== Protein changes in human HCT116 colorectal cancer cells after miR-195-5p mimic transfection ==

HCT116 colorectal cancer cells were transfected with a synthetic miR-195-5p mimic or with a control mimic of the nematode microRNA cel-miR-39-3p. Proteomes were compared 48 hours later. miR-195-5p belongs to the miR-15 family, which represses mRNAs carrying a matching seed site, including several cell-cycle regulators. It is often reduced in colorectal tumours, and restoring it has been proposed as a way to increase sensitivity to chemotherapy.

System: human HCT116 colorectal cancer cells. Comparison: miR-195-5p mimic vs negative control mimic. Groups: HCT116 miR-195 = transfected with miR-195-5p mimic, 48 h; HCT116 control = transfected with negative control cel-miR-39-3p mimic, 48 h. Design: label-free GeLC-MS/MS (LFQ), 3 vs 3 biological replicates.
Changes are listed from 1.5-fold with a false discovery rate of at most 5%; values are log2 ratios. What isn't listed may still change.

Of 2543 proteins compared, 28 were higher and 54 lower in “HCT116 miR-195” than in “HCT116 control”.

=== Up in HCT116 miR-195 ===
  MVP – Major vault protein; +2.5
  AKAP12 – A-kinase anchor protein 12; +1.7
  GSN – Gelsolin; +1.7
  SLC25A1 – Tricarboxylate transport protein, mitochondrial; +1.5
  SIPA1L1 – Signal-induced proliferation-associated 1-like protein 1; +1.5
  HMGA2 – High mobility group protein HMGI-C; +1.4
  NUCKS1 – Nuclear ubiquitous casein and cyclin-dependent kinase substrate 1; +1.3
  ZC3HAV1L – Zinc finger CCCH-type antiviral protein 1-like; +1.2
  GLMN – Glomulin; +1.1
  CLIC4 – Chloride intracellular channel protein 4; +1.0
  SCRIB – Protein scribble homolog; +1.0
  CLTB – Clathrin light chain B; +0.9
  FAM83H – Protein FAM83H; +0.9
  DSP – Desmoplakin; +0.8
  FECH – Ferrochelatase, mitochondrial; +0.8
  NIPSNAP1 – Protein NipSnap homolog 1; +0.8
  DHRS7 – Dehydrogenase/reductase SDR family member 7; +0.7
  DECR1 – 2,4-dienoyl-CoA reductase [(3E)-enoyl-CoA-producing], mitochondrial; +0.7
  NDRG1 – Protein NDRG1; +0.7
  PARVA – Alpha-parvin; +0.7
  BCAT2 – Branched-chain-amino-acid aminotransferase, mitochondrial; +0.7
  HIP1R – Huntingtin-interacting protein 1-related protein; +0.7
  MARCKS – Myristoylated alanine-rich C-kinase substrate; +0.6
  PDHX – Pyruvate dehydrogenase protein X component, mitochondrial; +0.6
  STXBP2 – Syntaxin-binding protein 2; +0.6
  EPHX1 – Epoxide hydrolase 1; +0.6
  HSD17B12 – Very-long-chain 3-oxoacyl-CoA reductase; +0.6
  IDH1 – Isocitrate dehydrogenase [NADP] cytoplasmic; +0.6

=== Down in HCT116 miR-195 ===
  TPX2 – Targeting protein for Xklp2; -2.1
  SLC12A2 – Solute carrier family 12 member 2; -1.8
  TYMS – Thymidylate synthase; -1.7
  CCNB1 – G2/mitotic-specific cyclin-B1; -1.7
  SGPL1 – Sphingosine-1-phosphate lyase 1; -1.5
  ADAM10 – Disintegrin and metalloproteinase domain-containing protein 10; -1.4
  UBE2S – Ubiquitin-conjugating enzyme E2 S; -1.3
  TK1 – Thymidine kinase, cytosolic; -1.3
  TUT1 – Speckle targeted PIP5K1A-regulated poly(A) polymerase; -1.2
  RACGAP1 – Rac GTPase-activating protein 1; -1.2
  KIF23 – Kinesin-like protein KIF23; -1.2
  KIF11 – Kinesin-like protein KIF11; -1.2
  RRM2 – Ribonucleoside-diphosphate reductase subunit M2; -1.1
  TOP2A – DNA topoisomerase 2-alpha; -1.0
  UBE2T – Ubiquitin-conjugating enzyme E2 T; -1.0
  VIM – Vimentin; -1.0
  PRPSAP1 – Phosphoribosyl pyrophosphate synthase-associated protein 1; -1.0
  ABCF2 – ATP-binding cassette sub-family F member 2; -1.0
  ERCC6L – DNA excision repair protein ERCC-6-like; -0.9
  WDHD1 – WD repeat and HMG-box DNA-binding protein 1; -0.9
  UCK2 – Uridine-cytidine kinase 2; -0.9
  PBK – Lymphokine-activated killer T-cell-originated protein kinase; -0.9
  ANAPC7 – Anaphase-promoting complex subunit 7; -0.8
  BUB1B – Mitotic checkpoint serine/threonine-protein kinase BUB1 beta; -0.8
  TIMELESS – Protein timeless homolog; -0.8
  CA2 – Carbonic anhydrase 2; -0.8
  H1-2 – Histone H1.2; -0.8
  CHAF1B – Chromatin assembly factor 1 subunit B; -0.8
  NOP53 – Ribosome biogenesis protein NOP53; -0.7
  HELLS – Lymphoid-specific helicase; -0.7
  HSPA1B/HSPA1A – Heat shock 70 kDa protein 1B; -0.7
  NLRP2 – NACHT, LRR and PYD domains-containing protein 2; -0.7
  RRM1 – Ribonucleoside-diphosphate reductase large subunit; -0.7
  UBE2C – Ubiquitin-conjugating enzyme E2 C; -0.7
  TBCD – Tubulin-specific chaperone D; -0.7
  RPLP2 – Large ribosomal subunit protein P2; -0.7
  TAF15 – TATA-binding protein-associated factor 2N; -0.7
  NCAPD2/FKBP4 – Condensin complex subunit 1; -0.7
  MKI67 – Proliferation marker protein Ki-67; -0.7
  KPNA2 – Importin subunit alpha-1; -0.7
  TPM3 – Tropomyosin alpha-3 chain; -0.7
  SLC1A5 – Neutral amino acid transporter B(0); -0.7
  NUP50 – Nuclear pore complex protein Nup50; -0.7
  VPS4A – Vacuolar protein sorting-associated protein 4A; -0.7
  HGH1 – Protein HGH1 homolog; -0.7
  RIF1 – Telomere-associated protein RIF1; -0.6
  SRPK1/SRPK3 – SRSF protein kinase 1; -0.6
  PABPC4/PABPC4L – Polyadenylate-binding protein 4; -0.6
  KIF4A/KIF4B/KIF6 – Chromosome-associated kinesin KIF4A; -0.6
  SLBP – Histone RNA hairpin-binding protein; -0.6
  HECTD1 – E3 ubiquitin-protein ligase HECTD1; -0.6
  ADSS2/ADSS1 – Adenylosuccinate synthetase isozyme 2; -0.6
  DNMT1 – DNA (cytosine-5)-methyltransferase 1; -0.6
  HSPBP1 – Hsp70-binding protein 1; -0.6

The decreased proteins are dominated by mitotic and proliferation machinery: TPX2, cyclin B1, KIF11, KIF23, RACGAP1, BUB1B and topoisomerase 2-alpha. Nucleotide-synthesis enzymes such as thymidylate synthase, thymidine kinase and RRM2 also fall. Together these point to slowed cycling, so many of these decreases are likely to be indirect consequences of cell-cycle arrest rather than direct microRNA targets.